**Ventral prostate proteome in a castration plus testosterone rat model of benign prostatic hyperplasia versus sham**

Adult male Sprague-Dawley rats were castrated and, from one week after surgery, given daily subcutaneous testosterone propionate for four weeks. This is a common way to induce prostatic enlargement resembling benign prostatic hyperplasia. Sham-operated rats received saline on the same schedule, and ventral prostates from both groups were analysed by label-free data-independent acquisition mass spectrometry.

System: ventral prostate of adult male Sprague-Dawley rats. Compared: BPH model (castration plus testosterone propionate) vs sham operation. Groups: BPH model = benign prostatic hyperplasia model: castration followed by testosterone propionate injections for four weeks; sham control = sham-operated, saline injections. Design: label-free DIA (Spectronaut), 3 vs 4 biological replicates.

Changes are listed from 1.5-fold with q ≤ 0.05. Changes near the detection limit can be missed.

Of 3681 proteins compared, none was higher and 7 lower in “BPH model” than in “sham control”.

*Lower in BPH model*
Gene name	Accession	Protein	Fold	Replicates agreeing
Cyp7b1	A0A0G2K4N5	25/26-hydroxycholesterol 7alpha-hydroxylase	9.5-fold	3/3
Abo	Q9ET32	Histo-blood group ABO system transferase 1	5.6-fold	3/3
Abo2	Q8CFC4	Histo-blood group ABO system transferase 2	4.3-fold	3/3
Nup133	D3Z8B2	Nuclear pore complex protein Nup133	4-fold	3/3

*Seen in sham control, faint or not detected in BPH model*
Gene name	Protein id	Name	Replicates detected
Ripk2	G3V783	Receptor-interacting serine/threonine-protein kinase 2	4/4
Amd1	P17708	S-adenosylmethionine decarboxylase proenzyme	4/4
Mical2	D4A1F2	[F-actin]-monooxygenase MICAL2	4/4

The strongest changes fall on steroid and lipid-oxidizing enzymes: a CYP4A fatty-acid omega-hydroxylase rises sharply, while Cyp7b1 falls. Cyp7b1 inactivates androgen metabolites in the prostate. Because the model replaces the testes' own hormone with injected testosterone propionate, some differences may reflect altered androgen exposure and not hyperplasia itself.